## Homo sapiens NMD3 (60S ribosomal export protein NMD3) [Q96D46] (entries 1 to 214 of 644)

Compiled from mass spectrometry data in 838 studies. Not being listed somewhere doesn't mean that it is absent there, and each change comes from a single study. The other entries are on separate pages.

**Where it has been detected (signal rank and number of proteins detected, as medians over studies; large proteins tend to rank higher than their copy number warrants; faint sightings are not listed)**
MCF7 and T47D cells — #500 of 7400 (1 study)
giant cell tumor of bone cells — #550 of 7000 (1 study)
SNU-C5 cells (Homo sapiens with Escherichia coli) — #850 of 9100 (1 study)
cultured breast cell line — #760 of 6900 (1 study)
SNU-C5 cells — #880 of 8000 (1 study)
SCaBER cells — #770 of 5400 (1 study)
C3A cells — #620 of 3400 (1 study)
low-grade serous ovarian cancer cells — #610 of 3400 (1 study)
lymphoma cell lines — #1000 of 9100 (1 study)
LM2 cells — #1100 of 7400 (1 study)
JJN-3 cells — #1200 of 8400 (1 study)
RC-K8 cells — #1200 of 7800 (1 study)
mammary epithelial and breast cancer cell lines — #920 of 4300 (1 study)
143B cells — #1000 of 4500 (1 study)
HEK293T cells (Homo sapiens with Severe acute respiratory syndrome coronavirus 2) — #1100 of 5200 (1 study)
mesangial cells — #1300 of 6800 (1 study)
OV81.2 cells — #1300 of 7200 (1 study)
fibroblasts (Homo sapiens with Human betaherpesvirus 5) — #1300 of 6900 (1 study)
NCI-H1568 cells — #1400 of 7200 (1 study)
melanoma cells — #1400 of 7400 (1 study)
MCF-7 cells — #1100 of 4600 (33 studies, middle half 700 to 1500)
HL-60 cells — #1300 of 5500 (4 studies, 1100 to 1600)
SK-MEL-2 cells — #1400 of 6600 (1 study)
KM12L4a cells — #1300 of 5600 (1 study)
UM-UC-3 cells — #1100 of 4100 (2 studies, 880 to 1300)
trophectoderm-like cells — #1600 of 8600 (1 study)
HT-1080 cells — #1200 of 5000 (5 studies, 750 to 1500)
cervical squamous cell carcinoma cells — #1400 of 6300 (1 study)
BLM cells — #1500 of 7700 (1 study)
MDA-MB-231-LM2 cells — #1300 of 5600 (1 study)
MEL202 R625G-DEG cells — #1600 of 7900 (1 study)
EA.hy926 cells — #1600 of 7900 (2 studies, 1200 to 1900)
urothelial cells (Homo sapiens with BK polyomavirus) — #1500 of 7500 (1 study)
HCT116 cells — #1300 of 5400 (32 studies, middle half 1100 to 1800)
PLB-985 cells — #1400 of 5900 (1 study)
Calu-3 cells (Homo sapiens with Severe acute respiratory syndrome coronavirus 2) — #1500 of 7400 (4 studies, 1300 to 2200)
BJ-5ta cells — #1500 of 6400 (1 study)
LM3 cells — #1300 of 5300 (1 study)
HaCaT cells (Homo sapiens with Human alphaherpesvirus 1) — #1400 of 5800 (1 study)
HCCLM3 cells — #1400 of 5800 (1 study)
1321N1 cells — #2000 of 11000 (1 study)
urothelial cells — #1700 of 7500 (1 study)
K562 cells — #1500 of 6000 (22 studies, middle half 1200 to 1700)
NALM-6 cells — #1800 of 8100 (1 study)
Caki-1 cells — #1100 of 3400 (1 study)
LPS141 cells — #1600 of 6600 (1 study)
H4 cells — #1400 of 5100 (1 study)
iPSC-derived neuronal cells — #1700 of 7600 (1 study)
SK-MEL-147 cells — #1800 of 8000 (1 study)
SUM159PT cells — #1500 of 5600 (5 studies, 900 to 2300)
293T cells (Homo sapiens with Severe acute respiratory syndrome coronavirus 2) — #1700 of 7600 (1 study)
cardiac organoids — #1600 of 6600 (1 study)
SK-MEL-28 cells — #1700 of 7000 (2 studies, 1300 to 2100)
prostate cancer cells — #1900 of 8400 (2 studies, 1300 to 2400)
MCF7-TR cells — #1200 of 3100 (1 study)
soleus muscle — #1600 of 5800 (1 study)
GAMG cells — #1700 of 7000 (2 studies, 1200 to 2300)
OVCAR-3 cells — #1900 of 8700 (2 studies, 1600 to 2200)
U1 cells (Homo sapiens with Human immunodeficiency virus 1) — #1700 of 6400 (1 study)
T-ALL cells — #1800 of 7500 (1 study)
glioblastoma cells — #2000 of 8700 (2 studies, 1800 to 2100)
LS180 cells — #2200 of 11000 (1 study)
SaOS-2 cells — #1600 of 5400 (2 studies, 1200 to 1900)
PC-3 and PC-3M cells — #1100 of 2600 (1 study)
PC-3 cells — #1700 of 6400 (9 studies, middle half 1500 to 2400)
pancreatic stellate cells — #1400 of 4200 (1 study)
iPSC-derived endothelial cells — #1800 of 6700 (1 study)
patient-derived tumoroids — #1700 of 6600 (1 study)
HEL92.1.7 cells — #1600 of 5800 (1 study)
A431 cells — #1900 of 7900 (3 studies, 1700 to 2300)
iPSC-derived astrocytes (Homo sapiens with JC polyomavirus) — #1900 of 7600 (1 study)
TEX cells — #1800 of 6800 (1 study)
KM12 cells — #1600 of 5500 (2 studies, 1200 to 2100)
GSC456 glioblastoma stem cells — #1800 of 7000 (1 study)
JeKo-1 cells — #1600 of 5500 (1 study)
cancer cell lines — #1800 of 6900 (2 studies, 910 to 2700)
Caco-2 cells — #1600 of 5200 (5 studies, 1100 to 3500)
H1299 cells — #1900 of 7300 (3 studies, 1800 to 2000)
renal proximal tubular epithelial cells (Homo sapiens with BK polyomavirus) — #1900 of 7500 (1 study)
NCI-H929 cells — #2000 of 8500 (1 study)
HEK293A cells — #1500 of 4400 (1 study)
SIG-M5 cells — #1700 of 5800 (1 study)
KBM-7 cells — #1900 of 7500 (1 study)
embryoid bodies — #1900 of 7200 (1 study)
HAP1 cells — #1900 of 7000 (12 studies, middle half 1700 to 2500)
osteosarcoma cells — #1900 of 7100 (1 study)
cultured cancer cells — #2000 of 8300 (1 study)
MNT-1 cells — #1700 of 5800 (2 studies, 1700 to 1800)
bone marrow mesenchymal stem cells — #1900 of 7100 (1 study)
PSN1 cells — #2100 of 8900 (1 study)
hTERT RPE-1 cells — #2000 of 7800 (2 studies, 1300 to 2700)
NT2-D1 cells — #1600 of 4800 (1 study)
HFFF-TERT fibroblasts (Homo sapiens with Vaccinia virus) — #1900 of 6900 (2 studies, 1700 to 2000)
HPNE cells — #1600 of 4900 (1 study)
HFFF-TERT fibroblasts — #1900 of 6900 (2 studies, 1600 to 2100)
MFM223 and MDA-MB-231 cells — #1900 of 6900 (1 study)
colon cancer cells — #1800 of 6100 (1 study)
A-498 cells — #1700 of 5300 (2 studies, 1400 to 1900)
kidney tubular epithelial cells — #2200 of 9200 (1 study)
NCI-H292 cells — #1800 of 6000 (1 study)
renal proximal tubular epithelial cells — #2000 of 7500 (1 study)
U937 cells — #1700 of 5800 (5 studies, 1600 to 3200)
RT-112 cells — #1200 of 2600 (1 study)
SKM-1 cells — #1800 of 6000 (1 study)
NCH82 cells — #1200 of 2600 (1 study)
KYSE-270 cells — #2100 of 8300 (1 study)
KG-1 cells — #1800 of 6000 (1 study)
Calu-3 cells — #2000 of 7400 (2 studies, 1800 to 2300)
MDA-MB-468 cells — #1800 of 6200 (4 studies, 1100 to 2400)
MD55A3 cells — #2100 of 7700 (1 study)
foreskin fibroblasts — #2000 of 7200 (1 study)
TIG-3 cells — #1900 of 6700 (1 study)
WM239A cells — #2000 of 7200 (1 study)
GP2d cells — #1900 of 6200 (1 study)
HFFF-TERT fibroblasts (Homo sapiens with human cytomegalovirus) — #1800 of 5800 (1 study)
pancreas — #1900 of 6300 (2 studies, 1200 to 2600)
SW480 cells — #2000 of 6700 (8 studies, middle half 1800 to 2500)
293T cells — #1700 of 5400 (2 studies, 1700 to 1800)
RKO cells — #1800 of 5600 (8 studies, middle half 1700 to 1900)
HFFF-TERT fibroblasts (Homo sapiens with Human betaherpesvirus 5) — #2000 of 7000 (2 studies, 1800 to 2200)
osteoblasts — #2000 of 7100 (1 study)
epithelial cells — #1300 of 2900 (1 study)
LS1034 cells — #2100 of 7900 (1 study)
tumor pericytes — #1800 of 5600 (1 study)
MelJuSo cells — #1700 of 5000 (2 studies, 1400 to 2000)
NCI-H1975 cells — #1800 of 5500 (2 studies, 1700 to 1900)
Huh7 cells (Homo sapiens with Severe acute respiratory syndrome coronavirus 2) — #1900 of 5900 (2 studies, 1800 to 2000)
OECM-1 cells — #2000 of 6700 (1 study)
D283 Med cells — #2400 of 9600 (1 study)
fibroblasts (Homo sapiens with Murine respirovirus) — #2100 of 7300 (1 study)
SK-BR-3 cells — #1900 of 5600 (3 studies, 1000 to 2500)
MIA PaCa-2 cells — #1900 of 6100 (9 studies, middle half 1800 to 2100)
HUVEC-CS cells — #1900 of 5900 (1 study)
colon organoids — #2200 of 7500 (1 study)
Hep3B2.1-7 cells — #2000 of 6600 (1 study)
H441 cells — #2200 of 7700 (2 studies, 2100 to 2300)
keratinocytes — #1600 of 4200 (5 studies, 1200 to 2000)
ovarian clear cell carcinoma cells — #2000 of 6100 (1 study)
Caki-2 cells — #1400 of 3300 (1 study)
SK-HEP-1 cells — #1500 of 3600 (1 study)
RS4;11 cells — #1900 of 5800 (1 study)
MO3.13 cells — #1300 of 2400 (2 studies, 1100 to 1400)
AML cells — #2000 of 6200 (2 studies, 1000 to 3000)
A375 cells — #2000 of 6000 (13 studies, middle half 1400 to 2200)
SNU-423 cells — #2100 of 6600 (1 study)
HEK293 cells — #2100 of 6400 (41 studies, middle half 1800 to 2900)
PL-21 cells — #2000 of 5700 (1 study)
KG-1a cells — #2000 of 6000 (1 study)
OCI-AML2 cells — #1900 of 5200 (2 studies, 1700 to 2000)
NCI-H23 cells — #2000 of 6100 (2 studies, 1800 to 2200)
SD-1 cells — #2000 of 5700 (1 study)
Panc-1 cells — #2100 of 6600 (5 studies, 740 to 2200)
T47D cells — #2000 of 5700 (4 studies, 800 to 2300)
NIH:OVCAR-3 cells — #1800 of 4900 (1 study)
ME-1 cells — #2000 of 5800 (1 study)
BT40 cells — #1800 of 4600 (1 study)
A375R cells — #2000 of 5600 (1 study)
embryonic stem cells — #2200 of 7200 (5 studies, 1600 to 3400)
A549-ACE2 cells — #2000 of 5700 (3 studies, 1600 to 2600)
HFFF2 cells — #2200 of 6700 (1 study)
JHOC-5 cells — #2200 of 6900 (2 studies, 2100 to 2300)
U2OS cells — #2100 of 6400 (15 studies, middle half 1600 to 2400)
CD8+ T cells — #1500 of 2900 (1 study)
451Lu cells — #1700 of 4000 (1 study)
H9 embryonic stem cells — #1800 of 4600 (1 study)
pancreatic cancer cells — #2300 of 7000 (2 studies, 1400 to 3200)
OV231 cells — #2300 of 7200 (1 study)
colon goblet cells — #2200 of 6800 (1 study)
N/TERT keratinocytes — #1900 of 4700 (1 study)
HFFF2 cells (Homo sapiens with Human betaherpesvirus 5) — #2200 of 6800 (1 study)
U-87 MG cells — #2000 of 5200 (4 studies, 320 to 3000)
SW620 cells — #2200 of 6700 (4 studies, 1700 to 3200)
HBEC3-KT cells — #1900 of 4600 (1 study)
T24 cells — #2400 of 7700 (2 studies, 2300 to 2500)
HaCaT cells — #2500 of 8400 (3 studies, 1400 to 2900)
A549-ACE2 cells (Homo sapiens with Severe acute respiratory syndrome coronavirus 2) — #2100 of 5700 (3 studies, 1400 to 2700)
HK-2 cells (Homo sapiens with Severe acute respiratory syndrome coronavirus 2) — #1800 of 4300 (1 study)
MCF10A cells — #2300 of 7200 (5 studies, 1100 to 2900)
OCI-Ly1 cells — #2500 of 7900 (1 study)
T-REx-293 cells — #2300 of 7100 (2 studies, 1600 to 3100)
UT-7 cells — #2100 of 5900 (1 study)
Caco-2 cells (Homo sapiens with Severe acute respiratory syndrome coronavirus 2) — #2000 of 5100 (4 studies, 1200 to 3100)
T2 cells — #1900 of 4700 (1 study)
ES-2 cells — #2000 of 4800 (1 study)
ACHN cells — #1600 of 3400 (1 study)
A549 cells (Homo sapiens with Influenza A virus) — #2400 of 7100 (4 studies, 2200 to 3000)
RPMI-8226 cells — #2200 of 6200 (2 studies, 2100 to 2400)
A549 cells (Homo sapiens with Human adenovirus C serotype 5) — #2100 of 5600 (1 study)
OCI-AML5 cells — #2200 of 5900 (1 study)
MDA-MB-231 cells — #2100 of 5700 (22 studies, middle half 1800 to 2700)
iPSC-derived cardiac cells — #2400 of 6800 (1 study)
cancer-associated fibroblasts — #2300 of 6700 (2 studies, 1700 to 3000)
Kasumi-1 cells — #1900 of 4500 (3 studies, 1700 to 2100)
DLD-1 cells — #1800 of 3800 (9 studies, middle half 1500 to 2100)
Ramos cells — #1900 of 4500 (5 studies, 1400 to 2100)
A2780 cells — #2500 of 7300 (3 studies, 1700 to 2800)
ECRF24 cells — #1700 of 3300 (1 study)
QBI-293 cells — #2400 of 7000 (1 study)
HT-29 cells — #2500 of 7500 (5 studies, 1700 to 3000)
A549 cells — #2400 of 6700 (22 studies, middle half 2100 to 2900)
fibroblasts — #2400 of 7000 (4 studies, 1200 to 4300)
Mono-Mac-6 cells — #2200 of 6000 (1 study)
T cells — #1900 of 4200 (4 studies, 1400 to 3400)
BE(2)-C cells — #2200 of 5400 (2 studies, 1900 to 2400)
Hs 578T cells — #2200 of 5600 (2 studies, 2100 to 2300)
prostate tumor orthograft (Homo sapiens with Mus musculus) — #1600 of 3000 (1 study)
coronary artery smooth muscle cells — #1900 of 4000 (1 study)
NCI-H838 cells — #1700 of 3100 (1 study)
MV4-11 cells — #2400 of 6300 (6 studies, 1400 to 4500)
HEK293T cells — #2200 of 5600 (38 studies, middle half 1600 to 2500)
SiHa cells (Homo sapiens with Human papillomavirus type 16) — #1900 of 3900 (1 study)
AsPC-1 cells — #2200 of 5300 (2 studies, 1600 to 2700)
induced pluripotent stem cells — #2600 of 7700 (15 studies, middle half 1800 to 2900)
DU145 cells — #2300 of 6200 (2 studies, 2300 to 2400)